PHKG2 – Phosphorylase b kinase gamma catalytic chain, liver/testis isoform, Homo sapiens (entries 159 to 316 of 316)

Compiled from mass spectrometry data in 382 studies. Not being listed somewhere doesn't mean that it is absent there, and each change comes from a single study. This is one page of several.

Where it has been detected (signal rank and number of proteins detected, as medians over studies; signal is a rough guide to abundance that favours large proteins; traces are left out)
* Mono-Mac-6 cells	#3800 of 6000 (1 study)
* H460 cells	#4000 of 6500 (1 study)
* MCF-7 cells	#4200 of 7200 (13 studies, middle half 3300 to 4700)
* iPSC-derived cardiomyocytes	#4600 of 8800 (2 studies, 3900 to 5300)
* PC-3 cells	#4300 of 7500 (5 studies, 3900 to 4400)
* RS4;11 cells	#3800 of 5800 (1 study)
* A375R cells	#3800 of 5600 (1 study)
* A549 cells	#4300 of 7400 (11 studies, middle half 4100 to 4700)
* KBM-7 cells	#4400 of 7500 (1 study)
* SK-N-BE(2) cells	#4400 of 7600 (1 study)
* Caco-2 cells	#4300 of 7400 (1 study)
* transplanted colon organoids	#4100 of 6700 (1 study)
* GAMG cells	#4200 of 7000 (2 studies, 3800 to 4700)
* neural stem cells	#4700 of 8400 (2 studies, 4600 to 4700)
* MDA-MB-231 cells	#4100 of 6600 (7 studies, 2900 to 5700)
* kidney cortex	#4000 of 6200 (1 study)
* GP2d cells	#4000 of 6200 (1 study)
* KG-1 cells	#4000 of 6000 (1 study)
* myocardium	#3900 of 6000 (1 study)
* OV231 cells	#4300 of 7200 (1 study)
* U2OS cells	#4400 of 7600 (7 studies, 3600 to 5500)
* cancer cell lines	#4300 of 6900 (2 studies, 3900 to 4600)
* Ishikawa cells	#4200 of 6800 (1 study)
* peripheral blood leukemia cells	#3800 of 5600 (1 study)
* brain	#4100 of 6300 (1 study)
* MIA PaCa-2 cells	#4300 of 7000 (3 studies, 3800 to 4400)
* dermal microvascular endothelial cells	#4200 of 6700 (2 studies, 4100 to 4300)
* MM6 cells	#4000 of 5900 (1 study)
* SH-SY5Y cells	#4500 of 7500 (7 studies, 3100 to 6100)
* iPSC-derived dopaminergic neurons	#4900 of 8800 (1 study)
* Caco-2 cells (Homo sapiens with Severe acute respiratory syndrome coronavirus 2)	#4500 of 7400 (1 study)
* glioblastoma cells	#4400 of 7200 (3 studies, 4000 to 5100)
* lung tumor	#4300 of 6800 (2 studies, 3900 to 4700)
* MV4-11 cells	#4500 of 7400 (1 study)
* pericytes	#4200 of 6500 (1 study)
* Calu-3 cells	#4500 of 7400 (2 studies, 4500 to 4600)
* VCaP cells	#4400 of 7100 (1 study)
* BT-549 cells	#4500 of 7200 (2 studies, 4400 to 4500)
* MEG-01 cells	#4500 of 7300 (2 studies, 4000 to 5000)
* EOL-1 cells	#4100 of 5900 (1 study)
* ARPE-19 cells	#4800 of 8300 (1 study)
* UT-7 cells	#4100 of 5900 (1 study)
* A549-hACE2 cells (Homo sapiens with Severe acute respiratory syndrome coronavirus 2)	#4400 of 6700 (1 study)
* pancreatic neuroendocrine neoplasm	#4500 of 7000 (1 study)
* induced neurons	#4800 of 8000 (2 studies, 3700 to 5900)
* LM2 cells	#4600 of 7400 (1 study)
* intestinal organoid monolayers (Homo sapiens with microbial community)	#4300 of 6300 (1 study)
* cervical squamous cell carcinoma cells	#4300 of 6300 (1 study)
* A549-hACE2 cells	#4400 of 6700 (1 study)
* prefrontal cortex	#5000 of 8500 (1 study)
* A673 cells	#4300 of 6300 (1 study)
* VL-17A cells	#4300 of 6100 (1 study)
* induced pluripotent stem cells	#4900 of 8000 (9 studies, middle half 4600 to 5300)
* pericytes (Homo sapiens with Human immunodeficiency virus 1 with Severe acute respiratory syndrome coronavirus 2)	#4400 of 6500 (1 study)
* cardiac organoids	#4500 of 6600 (1 study)
* Huh7 cells (Homo sapiens with SARS coronavirus)	#4400 of 6500 (1 study)
* SW480 cells	#4900 of 7900 (5 studies, 2900 to 5500)
* pericytes (Homo sapiens with Severe acute respiratory syndrome coronavirus 2)	#4500 of 6500 (1 study)
* OVCAR-3 cells	#5200 of 8700 (2 studies, 4800 to 5600)
* embryonic stem cells	#5300 of 8900 (3 studies, 4900 to 5700)
* Ramos cells	#4600 of 6800 (1 study)
* H1299 cells	#4900 of 7500 (2 studies, 4800 to 4900)
* CD34+ hematopoietic stem/progenitor cells	#4700 of 7000 (1 study)
* cholangiocytes	#4800 of 7500 (1 study)
* skin fibroblasts	#4800 of 7300 (2 studies, 3700 to 5900)
* A375 cells	#5000 of 8000 (5 studies, 3500 to 5300)
* NALM-6 cells	#5100 of 8100 (1 study)
* HUVEC	#5400 of 8900 (2 studies, 5300 to 5400)
* HCT116 cells	#5000 of 7800 (7 studies, 2200 to 5500)
* SK-MEL-2 cells	#5100 of 8000 (1 study)
* BE(2)-C cells	#5000 of 7400 (1 study)
* LP-1 cells	#5200 of 8100 (1 study)
* NCI-H929 cells	#5300 of 8500 (1 study)
* liver metastasis	#4900 of 7000 (1 study)
* JJN-3 cells	#5400 of 8400 (1 study)
* 293T cells	#5100 of 7600 (1 study)
* retinal pigment epithelium	#4900 of 7100 (1 study)
* LS180 cells	#6100 of 11000 (1 study)
* MCF10A cells	#5400 of 8400 (2 studies, 4300 to 6400)
* 293T cells (Homo sapiens with Severe acute respiratory syndrome coronavirus 2)	#5100 of 7600 (1 study)
* Huh7 cells (Homo sapiens with Severe acute respiratory syndrome coronavirus 2)	#5100 of 7600 (1 study)
* LS1034 cells	#5300 of 7900 (1 study)
* HMC3 cells	#5400 of 8200 (1 study)
* iPSC-derived neuronal cells	#5200 of 7600 (1 study)
* PANC-1 cells	#5500 of 8400 (1 study)
* aortic endothelial cells	#5600 of 8600 (1 study)
* brain endothelial cells	#5700 of 8500 (1 study)
* MEL202 R625G-DEG cells	#5500 of 7900 (1 study)
* HT-1080 cells	#5900 of 8900 (1 study)
* foreskin fibroblasts	#5900 of 8800 (1 study)
* A549 cells (Homo sapiens with Influenza A virus)	#6000 of 8800 (2 studies, 5700 to 6200)
* lung endothelial cells	#6000 of 8500 (1 study)
* Merkel cell carcinoma xenograft tumor (Homo sapiens with Mus musculus)	#7300 of 11000 (1 study)

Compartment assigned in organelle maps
* cytosol	NCI-H1975 cells, NCI-H2009 cells, NCI-H727 cells, HEK293 cells, iNeurons
* cytosol, including cytoskeleton	HCC827 cells, MCF7 cells, NCI-H322 cells

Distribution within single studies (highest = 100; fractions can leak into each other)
* thyroid cancer cells 100, breast cancer cell lines 64, stomach cancer cell lines 55, haematopoietic and lymphoid cancer cell lines 54, down to bone cancer cell lines 33
* SK-BR-3 cells 100, HCC70 cells 80, MCF7 cells 64, LCC2 cells 63, down to BT-549 cells 42
* hepatocytes 100, Kupffer cells 11, liver sinusoidal endothelial cells 4, hepatic stellate cells 4
* MM1 cells 100, ML-2 cells 78, SET-2 cells 62, SKM-1 cells 60, down to THP-1 cells 24
* TT cells 100, KYSE-270 cells 18, COR-L24 cells 9, SU.86.86 cells 6
* SNU-182 cells 100, HepG2 cells 81, SNU-387 cells 76, HLE cells 60, down to PLC/PRF/5 cells 36
* MCF7 cells 100, A431 cells 94, NCI-H1975 cells 85, Jurkat cells 83, down to SK-MEL-2 cells 27
* Panc 10.05 cells 100, AsPC-1 cells 23, MIA PaCa-2 cells 18, PANC-1 cells 16, down to HPAC cells 10
* fractions of neural stem cells: cytosol 100, whole 72, nucleus 26
* MOLM-16 cells 100, NOMO-1 cells 46, K562 cells 34

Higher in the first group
* human Calu-3 cells; SARS-CoV-2 infection (24 h) vs mock: 1.6x (n=3)
* adipocytes differentiated in culture from stromal vascular fraction cells of human subcutaneous adipose tissue; rosiglitazone vs solvent control: 2.7x (n=7)
* FACS-sorted erythroid cells from in vitro differentiation of human CD34+ hematopoietic stem and progenitor cells; orthochromatic stage vs polychromatophilic stage: 1.5x (n=4)
* human HEK293T cells; MG132 vs DMSO in cysteine-free medium: 2.4x (n=4)
* human induced pluripotent stem cells differentiated into keratinocytes in culture; day 17 of differentiation vs day 0: 1.6x (n=5)
* human LNCaP prostate cancer cells vs human RWPE-1 benign prostate epithelial cells; LNCaP prostate cancer cells vs benign RWPE-1 cells, both in MEM: 2.1x (n=3)
* human pancreatic ductal adenocarcinoma cells; JWJ-01-306 (5 days) vs DMSO: 1.5x (n=3)
* human PC3 prostate cancer cells vs human RWPE-1 benign prostate epithelial cells; PC3 prostate cancer cells vs benign RWPE-1 cells, both in MEM: 1.5x (n=3)
* human ReNcell neural stem cells differentiated into neurons; day 18 vs day 0 of neuronal induction, 2D culture: 1.4x (n=2)
* human ReNcell neural stem cells differentiated into neurons; day 18 vs day 0 of neuronal induction, 3D culture: 1.8x (n=2)
* tissue-engineered human veins; reconditioning with whole blood vs decellularized: 1.8x (n=15)

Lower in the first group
* BRAF-inhibitor-resistant human A375R melanoma cells selected with PLX4032; CR-1-31-B (10 nM, 36 h) vs DMSO: 1.5x (n=4)
* CT5-3hTERT cancer-associated fibroblast spheroids; everolimus vs DMSO: 1.8x (n=3)
* human HCT-116 colon cancer cells; CB039 (24 h) vs DMSO: 1.5x (n=4)
* human HEK293 wild-type cells; hypoxia (1% O2, 1 week) vs normoxia (21% O2): 1.8x (n=3)
* human HEK293T cells; chronic heat stress 39 °C for 1 day vs 37 °C, wild type: 1.9x (n=3)
* human HEK293T cells; chronic heat stress 39 °C for 4 days vs 37 °C, wild type: 1.5x (n=3)
* H9 human embryonic stem cells differentiating into induced neurons by NGN2 induction; day 12 vs day 0 of neuronal differentiation: 1.3x (n=2)
* human KOLF2.1J iPSCs differentiated into neurons in culture; day 3 of neuronal differentiation vs undifferentiated iPSCs: 1.6x (n=5)
* human KOLF2.1J iPSCs differentiated into neurons in culture; day 7 of neuronal differentiation vs undifferentiated iPSCs: 2.5x (n=5)
* human KOLF2.1J iPSCs differentiated into neurons in culture; day 10 of neuronal differentiation vs undifferentiated iPSCs: 3.3x (n=5)
* human KOLF2.1J iPSCs differentiated into neurons in culture; day 14 of neuronal differentiation vs undifferentiated iPSCs: 3.2x (n=5); this study has 2 more such comparisons
* human Ff-I01 iPSCs differentiated into hepatocyte-like cells in 2D culture; day 7 of differentiation vs day 0 iPSCs: 1.6x (n=3)
* human Ff-I01 iPSCs differentiated into hepatocyte-like cells in 2D culture; day 17 of differentiation vs day 0 iPSCs: 1.9x (n=2)
* liver tissue from patients with hepatocellular carcinoma; hepatocellular carcinoma tumor vs adjacent non-tumor tissue: 7.5x (n=124)
* liver tissue of hepatocellular carcinoma patients; hepatocellular carcinoma tumor vs matched adjacent non-tumor tissue: 2.9x (n=8)
* formalin-fixed paraffin-embedded liver tissue from patients with hepatocellular carcinoma; lymphocyte-rich hepatocellular carcinoma vs adjacent normal tissue: 2.2x (n=13)
* immune cell-depleted cell pellets (tumor, hepatocyte and stromal cells) from liver tissue of patients with hepatocellular carcinoma; hepatocellular carcinoma tumor vs adjacent non-tumorous liver: 4.9x (n=29)
* RIPA-soluble protein fraction of human liver tissue; severe alcohol-related hepatitis vs healthy liver: 2.1x (n=11)
* RIPA-soluble protein fraction of human liver tissue; alcohol-related cirrhosis vs healthy liver: 1.9x (n=11)
* human PaTu-8902 pancreatic cancer cells; 500 nM brequinar (7 days) vs DMSO: 1.4x (n=3)
* laser-microdissected cells from formalin-fixed prostate tissue of a patient with signet ring cell carcinoma; signet ring carcinoma cells vs non-cancerous epithelial cells: 1.6x (n=3)
* human PSN1 pancreatic cancer cells; JNJ-64619178 plus indisulam (96 h) vs DMSO: 2.3x (n=8)
* human SH-SY5Y neuroblastoma cells; differentiated vs undifferentiated, wild type: 1.8x (n=3)

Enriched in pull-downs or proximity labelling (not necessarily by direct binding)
* anti-HA pull-downs from human A375 melanoma cells; HA-EDEM2 pull-down vs empty vector pull-down: 9.3x (n=3)
* tagged-bait pull-downs from human Flp-In T-REx 293 cells; ADAR1 p110 EAA mutant bait vs GFP control bait, no interferon: quantified only in p110 EAA untreated (n=3)
* tagged-bait pull-downs from human Flp-In T-REx 293 cells; ADAR1 p150 EAA mutant bait vs GFP control bait, no interferon: quantified only in p150 EAA untreated (n=3)
* anti-Strep pull-downs from human HEK293 Flp-In T-REx cells inducibly expressing SH-tagged bait; SH-SZT2 pull-down (starved) vs SH-GFP pull-down: quantified only in SZT2 starved (n=6)
* Strep-Tactin pull-downs from human HEK293 cells with doxycycline-induced tagged protein expression; SLC12A6 pull-down vs GFP-SH control pull-down: 3.8x (n=2)
* anti-GFP pull-downs from human HEK293T cells transiently expressing GFP-fusion proteins; GFP-TRIB3 pull-down vs GFP alone: quantified only in TRIB3 WT (n=3)
* streptavidin pull-downs with biotinylated monobodies from human K562 cell lysate; AS25 monobody pull-down vs HA4 Y87A control monobody pull-down: quantified only in AS25 (n=3)
* anti-V5 pull-downs from human MEG-01 megakaryoblastic cells; V5-FLI1 wild-type pull-down vs untransduced cells: 2x (n=4)

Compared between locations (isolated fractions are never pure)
* Homo sapiens CD4+ T cells; nucleus vs cytosol, resting cells: 3x lower (n=3)
* Homo sapiens CD4+ T cells; membrane/organelle fraction vs cytosol, resting cells: 2.3x lower (n=3)
* Homo sapiens HEK293F cells; nuclear fraction vs cytoplasmic fraction: quantified only in cytoplasm input (n=4)
* Homo sapiens; hepatic stellate cells vs hepatocytes: 23x lower (n=3)
* Homo sapiens; HepG2 cells vs PH5CH hepatocytes: 2.2x higher (n=3)
* Homo sapiens; hiPS cells vs HEK293 cells, both carrying inducible KRAB-dCas9: 4.6x lower (n=3)
* extracellular vesicles from conditioned medium of human Jurkat cells; 100,000 g pellet vs 10,000 g pellet: quantified only in 10K pellet (n=3)
* Homo sapiens; liver sinusoidal endothelial cells vs hepatocytes: 23x lower (n=3)
* human neural stem cells; nucleus vs whole cell input: 2.6x lower (n=4)
* human neural stem cells; nucleus vs cytosol: 3.7x lower (n=4)